Title: Large ribosomal subunit protein uL13 (rplM), Helicobacter pylori [Q9ZMY6]

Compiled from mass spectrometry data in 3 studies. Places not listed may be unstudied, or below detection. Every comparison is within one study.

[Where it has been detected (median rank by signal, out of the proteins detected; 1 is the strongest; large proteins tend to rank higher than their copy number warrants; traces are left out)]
cultured cells | #160 of 1100 (3 studies, 110 to 260)

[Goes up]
shaving supernatant of live Helicobacter pylori strain J99 cells; trypsin shaving vs no trypsin, 10 min, unfixed cells: 7.6× (n=4)
shaving supernatant of live Helicobacter pylori strain J99 cells; trypsin shaving vs no trypsin, 20 min, unfixed cells: 9.6× (n=4)
shaving supernatant of live Helicobacter pylori strain J99 cells; trypsin shaving vs no trypsin, 30 min, unfixed cells: 6.9× (n=4)